== SM 16:1;O2/19:0 ==

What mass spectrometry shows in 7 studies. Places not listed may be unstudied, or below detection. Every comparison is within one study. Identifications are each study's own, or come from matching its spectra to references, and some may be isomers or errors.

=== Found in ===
- blood plasma (Mus musculus) | 3 studies
- blood plasma (Homo sapiens) | 1 study
- HT-1080 cells (Homo sapiens) | 1 study
- heart (Mus musculus) | 1 study
- heart ventricle (Mus musculus) | 1 study

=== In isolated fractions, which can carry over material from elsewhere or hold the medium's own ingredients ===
- skeletal muscle, mitochondria (Homo sapiens) | 1 study
- kidney cortex, mitochondria (Rattus norvegicus) | 1 study

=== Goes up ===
- alkylglycerol diet vs standard chow, in dilated cardiomyopathy — ventricles of 26-week-old male mice — 6× (n=8)
- alkylglycerol diet vs standard chow, in non-transgenic mice — ventricles of 26-week-old male mice — 6.4× (n=7)

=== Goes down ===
- caPI3K transgene (heterozygous) vs non-transgenic, females — ventricles of approximately 20-week-old female FVB/N mice — 1.6× (n=9)